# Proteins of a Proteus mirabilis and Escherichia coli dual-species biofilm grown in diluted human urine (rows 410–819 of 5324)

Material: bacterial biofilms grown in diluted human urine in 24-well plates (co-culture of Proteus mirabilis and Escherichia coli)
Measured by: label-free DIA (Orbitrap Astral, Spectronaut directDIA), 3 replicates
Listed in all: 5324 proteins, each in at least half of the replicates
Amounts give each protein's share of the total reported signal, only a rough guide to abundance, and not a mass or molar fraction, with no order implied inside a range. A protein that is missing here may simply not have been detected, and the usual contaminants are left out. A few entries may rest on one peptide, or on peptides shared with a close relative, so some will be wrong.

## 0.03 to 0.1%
accD, Acetyl-coenzyme A carboxylase carboxyl transferase subunit beta from Proteus mirabilis
ackA, Acetate kinase from Proteus mirabilis
araA, L-arabinose isomerase from Escherichia coli
argH, Argininosuccinate lyase from Proteus mirabilis
arnA, Bifunctional polymyxin resistance protein ArnA from Proteus mirabilis
arnB, UDP-4-amino-4-deoxy-L-arabinose--oxoglutarate aminotransferase from Proteus mirabilis
asd, Aspartate-semialdehyde dehydrogenase from Escherichia coli
atpG, ATP synthase gamma chain from Proteus mirabilis
atpH, ATP synthase subunit delta from Proteus mirabilis
clpP, ATP-dependent Clp protease proteolytic subunit from Proteus mirabilis
cysS, Cysteine--tRNA ligase from Proteus mirabilis
dapE, Succinyl-diaminopimelate desuccinylase from Proteus mirabilis
dcd, dCTP deaminase from Proteus mirabilis
deoA, Thymidine phosphorylase from Proteus mirabilis
deoB, Phosphopentomutase from Proteus mirabilis
ftsK, DNA translocase FtsK from Escherichia coli
gadC, Glutamate/gamma-aminobutyrate antiporter from Escherichia coli
gcvH, Glycine cleavage system H protein from Proteus mirabilis
gcvT, Aminomethyltransferase from Proteus mirabilis
gltX, Glutamate--tRNA ligase from Proteus mirabilis
glyS, Glycine--tRNA ligase beta subunit from Proteus mirabilis
grcA, Autonomous glycyl radical cofactor from Proteus mirabilis
hemC, Porphobilinogen deaminase from Proteus mirabilis
ilvD, Dihydroxy-acid dehydratase from Escherichia coli
iscS, Cysteine desulfurase IscS from Proteus mirabilis
kdsA, 2-dehydro-3-deoxyphosphooctonate aldolase from Escherichia coli
lepA, Elongation factor 4 from Proteus mirabilis
leuC, 3-isopropylmalate dehydratase large subunit from Proteus mirabilis
leuS, Leucine--tRNA ligase from Proteus mirabilis
lolA, Outer-membrane lipoprotein carrier protein from Proteus mirabilis
lysS, Lysine--tRNA ligase from Proteus mirabilis
mgsA, Methylglyoxal synthase from Proteus mirabilis
mnmE, tRNA modification GTPase MnmE from Proteus mirabilis
mrpA, Major MR/P fimbria protein from Proteus mirabilis
mtnN, 5'-methylthioadenosine/S-adenosylhomocysteine nucleosidase from Proteus mirabilis
nfuA, Fe/S biogenesis protein NfuA from Proteus mirabilis
ompC, Outer membrane porin C from Escherichia coli
panC, Pantothenate synthetase from Proteus mirabilis
pgi, Glucose-6-phosphate isomerase from Proteus mirabilis
pheS, Phenylalanine--tRNA ligase alpha subunit from Proteus mirabilis
pheT, Phenylalanine--tRNA ligase beta subunit from Escherichia coli
PMI0325, Probable Fe(2+)-trafficking protein from Proteus mirabilis
pnp, Polyribonucleotide nucleotidyltransferase from Proteus mirabilis
proQ, RNA chaperone ProQ from Proteus mirabilis
pyrG, CTP synthase from Proteus mirabilis
rplC, Large ribosomal subunit protein uL3 from Proteus mirabilis
rplD, Large ribosomal subunit protein uL4 from Proteus mirabilis
rplX, Large ribosomal subunit protein uL24 from Proteus mirabilis
rpmA, Large ribosomal subunit protein bL27 from Proteus mirabilis
rpsH, Small ribosomal subunit protein uS8 from Proteus mirabilis
speA, Biosynthetic arginine decarboxylase from Proteus mirabilis
sthA, Soluble pyridine nucleotide transhydrogenase from Proteus mirabilis
tatA, Sec-independent protein translocase protein TatA from Proteus mirabilis
thrS, Threonine--tRNA ligase from Proteus mirabilis
ubiE, Ubiquinone/menaquinone biosynthesis C-methyltransferase UbiE from Proteus mirabilis
uspG, Universal stress protein G from Escherichia coli
valS, Valine--tRNA ligase from Escherichia coli
WP_000003377.1, protein-export chaperone SecB
WP_000031415.1, YqjD family protein
WP_000047499.1, ATP-dependent RNA helicase RhlB
WP_000052796.1, alkyl hydroperoxide reductase subunit C
WP_000084387.1, thiol peroxidase
WP_000086709.1, phosphate acetyltransferase
WP_000096640.1, pyridoxine/pyridoxal/pyridoxamine kinase
WP_000099829.1, 2-oxoglutarate dehydrogenase complex dihydrolipoyllysine-residue succinyltransferase
WP_000100203.1, arabinose ABC transporter permease AraH
WP_000101055.1, septum site-determining protein MinD
WP_000115381.1, DNA-binding protein StpA
WP_000122253.1, ATP-dependent Clp endopeptidase proteolytic subunit ClpP
WP_000124850.1, 50S ribosomal protein L20
WP_000135199.1, 30S ribosomal protein S18
WP_000167336.1, integration host factor subunit beta
WP_000178456.1, ribosome-associated translation inhibitor RaiA
WP_000183973.1, aldehyde dehydrogenase AldB
WP_000190506.1, F0F1 ATP synthase subunit beta
WP_000193866.1, aminopeptidase N
WP_000208520.1, branched-chain-amino-acid transaminase
WP_000272188.1, DUF3461 family protein
WP_000301727.1, glucose-6-phosphate dehydrogenase
WP_000372240.1, glutamate decarboxylase
WP_000374004.1, bifunctional L-1,2-propanediol dehydrogenase/glycerol dehydrogenase
WP_000389811.1, small-conductance mechanosensitive channel MscS
WP_000397144.1, leucyl aminopeptidase
WP_000424395.1, 50S ribosomal protein L4
WP_000426124.1, YfbU family protein
WP_000483379.1, 7-alpha-hydroxysteroid dehydrogenase
WP_000511015.1, phage shock protein PspA
WP_000527955.1, adenylosuccinate synthase
WP_000550679.1, YncE family protein
WP_000583405.1, molecular chaperone HscC
WP_000613955.1, 50S ribosomal protein L14
WP_000623142.1, phosphoenolpyruvate-protein phosphotransferase PtsI
WP_000633738.1, putative quinol monooxygenase
WP_000651600.1, carbonate dehydratase
WP_000678201.1, molecular chaperone HtpG
WP_000695571.1
WP_000729186.1, 50S ribosomal protein L24
WP_000841001.1, macrodomain Ori organization protein MaoP
WP_000847559.1, 50S ribosomal protein L13
WP_000854450.1, PTS fructose transporter subunit IIBC
WP_000861334.1, peptidylprolyl isomerase
WP_000872908.1, ribonuclease E activity regulator RraA
WP_000884361.1, cytochrome ubiquinol oxidase subunit I
WP_000886683.1, serine--tRNA ligase
WP_000896498.1, F0F1 ATP synthase subunit gamma
WP_000907234.1, YebC/PmpR family DNA-binding transcriptional regulator
WP_000907387.1, envelope stress response membrane protein PspC
WP_000931396.1, galactose-1-epimerase
WP_000945903.1, beta-glucuronidase
WP_000963501.1, pyruvate dehydrogenase complex dihydrolipoyllysine-residue acetyltransferase
WP_000983716.1, iron/manganese ABC transporter ATP-binding protein SitB
WP_001003709.1, transaldolase
WP_001019882.1, protein kinase YeaG
WP_001031057.1, transcription termination factor NusA
WP_001054527.1, transcription termination factor Rho
WP_001062128.1, methionine adenosyltransferase
WP_001062678.1, transcription antiterminator/RNA stability regulator CspE
WP_001194358.1, two-component system response regulator ArcA
WP_001223352.1, bifunctional siderophore receptor/adhesin Iha
WP_001228972.1, ATP-independent periplasmic protein-refolding chaperone Spy
WP_001232412.1, protease modulator HflC
WP_001269202.1, kdo(2)-lipid A phosphoethanolamine 7''-transferase
WP_001271717.1, glutamate--ammonia ligase
WP_001281253.1, DNA topoisomerase (ATP-hydrolyzing) subunit A
WP_001293000.1, cytosol nonspecific dipeptidase
WP_001295174.1, DUF883 domain-containing protein
WP_001295325.1, endopeptidase La
WP_001295775.1, bifunctional aconitate hydratase 2/2-methylisocitrate dehydratase
WP_001296626.1, catalase/peroxidase HPI
WP_001298306.1, lipoprotein
WP_001298330.1, polyribonucleotide nucleotidyltransferase
WP_001304945.1, oligopeptidase A
WP_001318165.1, 6-phosphofructokinase
WP_001700733.1, translation initiation factor IF-3
WP_002364763.1
WP_002383759.1, hypothetical protein
WP_004242516.1, Hsp20 family protein
WP_004242633.1, TAXI family TRAP transporter solute-binding subunit
WP_004242695.1, glyoxylate/hydroxypyruvate reductase GhrA
WP_004242757.1, zinc ABC transporter substrate-binding protein ZnuA
WP_004242765.1, pyruvate kinase
WP_004242837.1, NAD(P)H-quinone oxidoreductase
WP_004242906.1, threo-3-hydroxy-L-aspartate ammonia-lyase
WP_004242912.1, pyridoxamine 5'-phosphate oxidase family protein
WP_004242920.1, D-alanine--D-alanine ligase
WP_004242991.1, bifunctional NADP-dependent 3-hydroxy acid dehydrogenase/3-hydroxypropionate dehydrogenase YdfG
WP_004243057.1, L-threonylcarbamoyladenylate synthase
WP_004243102.1, phage shock protein PspA
WP_004243121.1, glycine zipper 2TM domain-containing protein
WP_004243150.1, glutamate decarboxylase
WP_004243158.1, cysteine desulfuration protein SufE
WP_004243162.1, Fe-S cluster assembly protein SufD
WP_004243163.1, Fe-S cluster assembly ATPase SufC
WP_004243225.1, type 1 fimbrial major subunit FimA
WP_004243288.1, nitroreductase family protein
WP_004243612.1, DUF924 family protein
WP_004243653.1, class 1a ribonucleoside-diphosphate reductase subunit alpha
WP_004243669.1, 1,4-dihydroxy-2-naphthoyl-CoA synthase
WP_004243703.1, transcriptional regulator HexA
WP_004243724.1, PTS sugar transporter subunit IIA
WP_004243727.1, glutathione binding-like protein
WP_004243865.1, nitrogen regulatory protein P-II
WP_004243888.1, pyridoxine 5'-phosphate synthase
WP_004243977.1, IreA family TonB-dependent siderophore receptor
WP_004243985.1, UDP-glucose--hexose-1-phosphate uridylyltransferase
WP_004243991.1, DUF465 domain-containing protein
WP_004244128.1, catabolite repressor/activator
WP_004244176.1, sodium:alanine symporter family protein
WP_004244382.1, ferric iron uptake transcriptional regulator
WP_004244384.1, flavodoxin FldA
WP_004244417.1, succinate dehydrogenase iron-sulfur subunit
WP_004244437.1, Tol-Pal system beta propeller repeat protein TolB
WP_004244521.1, L-threonine dehydrogenase
WP_004244550.1, arginine ABC transporter substrate-binding protein
WP_004244557.1, cold shock domain-containing protein CspD
WP_004244796.1, CsbD family protein
WP_004244798.1, FAD:protein FMN transferase
WP_004244803.1, NADH:ubiquinone reductase (Na(+)-transporting) subunit B
WP_004244946.1, choline BCCT transporter BetT
WP_004245009.1, ABC transporter substrate-binding protein
WP_004245086.1, endopeptidase La
WP_004245168.1, bifunctional metallophosphatase/5'-nucleotidase
WP_004245401.1, glycerol dehydrogenase
WP_004245406.1, glycerol-3-phosphate transporter
WP_004245471.1, UMP kinase
WP_004245586.1, RNA polymerase sigma factor RpoD
WP_004245607.1, TerB family tellurite resistance protein
WP_004245625.1, dihydroxyacetone kinase subunit DhaK
WP_004245887.1, spermidine/putrescine ABC transporter substrate-binding protein PotD
WP_004245929.1, glycerol dehydrogenase
WP_004246019.1, N-acetylglucosamine-6-phosphate deacetylase
WP_004246045.1, LPS assembly lipoprotein LptE
WP_004246089.1, tRNA/rRNA methyltransferase
WP_004246111.1, dipeptidase PepE
WP_004246243.1, ATP-dependent zinc metalloprotease FtsH
WP_004246246.1, transcription elongation factor GreA
WP_004246333.1, uroporphyrinogen-III C-methyltransferase
WP_004246334.1, protoheme IX biogenesis protein HemY
WP_004246391.1, ubiquinone-dependent pyruvate dehydrogenase
WP_004246432.1, envelope stress response regulator transcription factor CpxR
WP_004246455.1, rhodanese-like domain-containing protein
WP_004246571.1, M20 family metallopeptidase
WP_004246586.1, glutamine--fructose-6-phosphate transaminase (isomerizing)
WP_004246687.1, N-acetylneuraminate anomerase
WP_004246748.1, glycerol-3-phosphate dehydrogenase
WP_004246809.1, glucose-1-phosphatase
WP_004246816.1, sodium/glutamate symporter
WP_004246853.1, glutathione-disulfide reductase
WP_004246863.1, thiol:disulfide interchange protein DsbA
WP_004246908.1, DNA-directed RNA polymerase subunit beta'
WP_004246933.1, peptide deformylase
WP_004246967.1, bacterioferritin
WP_004247021.1, cold-shock protein
WP_004247043.1, nucleoid-associated protein YejK
WP_004247070.1, D-lactate dehydrogenase
WP_004247148.1, DUF1440 domain-containing protein
WP_004247237.1, efflux RND transporter periplasmic adaptor subunit
WP_004247442.1, DsbA family protein
WP_004247540.1, type 2 GTP cyclohydrolase I
WP_004247590.1, iron-sulfur cluster carrier protein ApbC
WP_004247821.1, beta-ketoacyl-ACP synthase III
WP_004247823.1, beta-ketoacyl-ACP synthase II
WP_004248016.1, universal stress protein UspE
WP_004248112.1, aconitate hydratase AcnA
WP_004248155.1, tyrosine--tRNA ligase
WP_004248202.1, hypothetical protein
WP_004248422.1, cysteine synthase A
WP_004248458.1, signal peptidase I
WP_004248524.1, tRNA-modifying protein YgfZ
WP_004248530.1, YecA family protein
WP_004248574.1, agmatinase
WP_004248621.1, FAD-dependent oxidoreductase
WP_004248686.1
WP_004248935.1, division/outer membrane stress-associated lipid-binding lipoprotein
WP_004248950.1, energy-dependent translational throttle protein EttA
WP_004248953.1, inosine/xanthosine triphosphatase
WP_004248956.1, homoserine kinase
WP_004249054.1, tripartite tricarboxylate transporter substrate binding protein
WP_004249162.1, single-stranded DNA-binding protein SSB1
WP_004249279.1, RpiB/LacA/LacB family sugar-phosphate isomerase
WP_004249470.1, accessory factor UbiK family protein
WP_004249583.1, GNAT family N-acetyltransferase
WP_004249614.1, peptide-methionine (S)-S-oxide reductase MsrA
WP_004249721.1, cell-envelope stress modulator CpxP
WP_004249861.1, superoxide dismutase
WP_004249898.1, ferredoxin--NADP(+) reductase
WP_004249909.1, nucleotide sugar dehydrogenase
WP_004250192.1, dihydroxyacetone kinase phosphoryl donor subunit DhaM
WP_004252248.1, class 1b ribonucleoside-diphosphate reductase subunit alpha
WP_004252782.1, fumarate reductase (quinol) flavoprotein subunit
WP_012367433.1
WP_012367442.1
WP_012367466.1, protein translocase subunit SecD
WP_012367478.1, cytochrome o ubiquinol oxidase subunit I
WP_012367480.1, lipoprotein
WP_012367638.1, hypothetical protein
WP_012367656.1
WP_012367763.1, ACP S-malonyltransferase
WP_012367803.1
WP_012367834.1
WP_012367931.1, aminotransferase class I/II-fold pyridoxal phosphate-dependent enzyme
WP_012367988.1, TonB-dependent hemoglobin/transferrin/lactoferrin family receptor
WP_012368000.1, porphobilinogen synthase
WP_012368102.1
WP_012368129.1
WP_012368308.1
WP_012368387.1, hypothetical protein
WP_012368417.1, ABC transporter substrate-binding protein
WP_012368425.1, transcriptional regulator
WP_012368440.1, type I polyketide synthase
WP_012368496.1, glyoxylate bypass operon transcriptional repressor IclR
WP_012368521.1, dipeptide ABC transporter ATP-binding protein
WP_012368573.1
WP_012368587.1, oligopeptidase A
WP_012368597.1, SPOR domain-containing protein
WP_012368619.1
WP_012368674.1, 3-oxoacyl-ACP reductase FabG
WP_012368682.1, N-acetyl-gamma-glutamyl-phosphate reductase
WP_012368752.1, nucleoid-associated protein
WP_012368799.1
WP_012368849.1, penicillin-binding protein activator
WP_012368874.1, TrbG/VirB9 family P-type conjugative transfer protein
WP_023843594.1, YfbU family protein
WP_026090429.1, YciK family oxidoreductase
WP_036894229.1, gamma-glutamyltransferase
WP_036907935.1, hemin-degrading factor
WP_041707080.1
WP_086935852.1
WP_086935855.1
ydfG, NADP-dependent 3-hydroxy acid dehydrogenase YdfG from Escherichia coli
yjbJ, UPF0337 protein YjbJ from Escherichia coli

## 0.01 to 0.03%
argE, Acetylornithine deacetylase
argS, Arginine--tRNA ligase
aroC, Chorismate synthase
atpB, ATP synthase subunit a
clpX, ATP-dependent Clp protease ATP-binding subunit ClpX
dadA, D-amino acid dehydrogenase
dapD, 2,3,4,5-tetrahydropyridine-2,6-dicarboxylate N-succinyltransferase from Escherichia coli
der, GTPase Der
galK, Galactokinase
glmU, Bifunctional protein GlmU
glnS, Glutamine--tRNA ligase
gpmI, 2,3-bisphosphoglycerate-independent phosphoglycerate mutase from Escherichia coli
hemH, Ferrochelatase
hslV, ATP-dependent protease subunit HslV
leuA, 2-isopropylmalate synthase
mnmA, tRNA-specific 2-thiouridylase MnmA
nagZ, Beta-hexosaminidase
pepA, Probable cytosol aminopeptidase
PMI0103, Nucleotide-binding protein PMI0103
prfC, Peptide chain release factor 3
proA, Gamma-glutamyl phosphate reductase
purR, HTH-type transcriptional repressor PurR
rpmE, Large ribosomal subunit protein bL31
rpsQ, Small ribosomal subunit protein uS17
rsmH, Ribosomal RNA small subunit methyltransferase H
siaT, Sodium/sialic acid symporter SiaT
WP_000007629.1, preprotein translocase subunit YajC
WP_000024392.1, glutaredoxin 3
WP_000055746.1, acetyl-CoA carboxylase carboxyl transferase subunit alpha
WP_000066639.1, class I fumarate hydratase
WP_000077767.1, enterobactin non-ribosomal peptide synthetase EntF
WP_000099498.1, aconitate hydratase AcnA
WP_000115964.1, aldehyde dehydrogenase
WP_000175018.1, ammonia-dependent NAD(+) synthetase
WP_000204137.1
WP_000208242.1, ATP-dependent protease subunit HslV
WP_000256002.1, peptidylprolyl isomerase B
WP_000290498.1, colibactin self-protection protein ClbS
WP_000339296.1, NAD(P)H nitroreductase
WP_000357259.1, UDP-N-acetylglucosamine 1-carboxyvinyltransferase
WP_000487248.1, fused PTS fructose transporter subunit IIA/HPr protein
WP_000597201.1, outer membrane lipoprotein SlyB
WP_000622418.1, ribosome recycling factor
WP_000642412.1, alcohol dehydrogenase AdhP
WP_000645420.1, mannitol-1-phosphate 5-dehydrogenase
WP_000646018.1, L-threonine 3-dehydrogenase
WP_000737621.1, histidine ABC transporter substrate-binding protein HisJ
WP_000779831.1, YbaY family lipoprotein
WP_000917208.1, non-heme ferritin
WP_000919159.1, serine hydroxymethyltransferase
WP_001017192.1, hematinate-forming heme oxygenase ChuS
WP_001036964.1, galactose/glucose ABC transporter substrate-binding protein MglB
WP_001058819.1, alcohol dehydrogenase
WP_001095619.1
WP_001130208.1, S-ribosylhomocysteine lyase
WP_001135574.1, Hsp33 family molecular chaperone HslO
WP_001138904.1, nucleotide binding protein YajQ
WP_001172293.1, aldo/keto reductase
WP_001176599.1, ribosome hibernation promoting factor
WP_001222871.1, dipeptide ABC transporter substrate-binding protein DppA
WP_001229265.1, integration host factor subunit alpha
WP_001240896.1, outer membrane protein assembly factor BamA
WP_001291991.1, xanthine phosphoribosyltransferase
WP_001296310.1, nucleotide exchange factor GrpE
WP_001299620.1, aerobactin synthase IucA
WP_001339629.1, tyrosine--tRNA ligase
WP_001366791.1, pyruvate/proton symporter BtsT
WP_002414068.1
WP_004242768.1, glucose-6-phosphate dehydrogenase
WP_004242876.1, isoaspartyl peptidase/L-asparaginase
WP_004243182.1, Lrp/AsnC family transcriptional regulator
WP_004243285.1, CDP-diacylglycerol--glycerol-3-phosphate 3-phosphatidyltransferase
WP_004244004.1, NAD(P)H-dependent oxidoreductase
WP_004244365.1, methionine gamma-lyase
WP_004244423.1, cytochrome d ubiquinol oxidase subunit II
WP_004244442.1, 3-deoxy-7-phosphoheptulonate synthase AroG
WP_004244799.1, NADH:ubiquinone reductase (Na(+)-transporting) subunit F
WP_004244924.1, MR/P fimbria assembly chaperone MrpD
WP_004245190.1, cystathionine beta-lyase
WP_004245295.1, phospholipid-binding protein MlaC
WP_004245303.1, lipopolysaccharide ABC transporter substrate-binding protein LptA
WP_004245538.1, peptidylprolyl isomerase SurA
WP_004245559.1, outer membrane channel protein TolC
WP_004246204.1, hypothetical protein
WP_004246271.1, YtfJ family protein
WP_004246363.1, threonine ammonia-lyase, biosynthetic
WP_004246396.1, M20 family metallopeptidase
WP_004246421.1, MIP/aquaporin family protein
WP_004246802.1, ribosome-dependent GTPase TypA
WP_004246869.1, peptidylprolyl isomerase A
WP_004246891.1, transcriptional regulator
WP_004247618.1, thioredoxin-disulfide reductase
WP_004247827.1, purine nucleoside phosphoramidase
WP_004248145.1, DUF4377 domain-containing protein
WP_004248310.1, L-serine ammonia-lyase
WP_004248375.1, DNA topoisomerase (ATP-hydrolyzing) subunit A
WP_004248380.1, YfaZ family outer membrane protein
WP_004249150.1, phosphogluconate dehydratase
WP_004249430.1, dihydroxyacetone kinase subunit DhaL
WP_004250259.1, FAD/NAD(P)-binding oxidoreductase
WP_004250672.1, DNA starvation/stationary phase protection protein
WP_004251473.1, universal stress protein
WP_004252118.1, MmgE/PrpD family protein
WP_004252690.1, outer membrane lipid asymmetry maintenance protein MlaD
WP_004252953.1, valine--tRNA ligase
WP_012367487.1, diaminopimelate dehydrogenase
WP_012367675.1, 6-phosphogluconolactonase
WP_012367768.1, adenylosuccinate lyase
WP_012367886.1
WP_012368171.1
WP_012368498.1, isocitrate lyase
WP_012368695.1
WP_012368719.1
WP_012368729.1, ribosome assembly RNA-binding protein YhbY
WP_012368876.1, P-type DNA transfer ATPase VirB11
WP_012368891.1, colicin-like pore-forming protein
yegP, UPF0339 protein YegP from Escherichia coli
ygfZ, tRNA-modifying protein YgfZ from Escherichia coli
yggX, Probable Fe(2+)-trafficking protein from Escherichia coli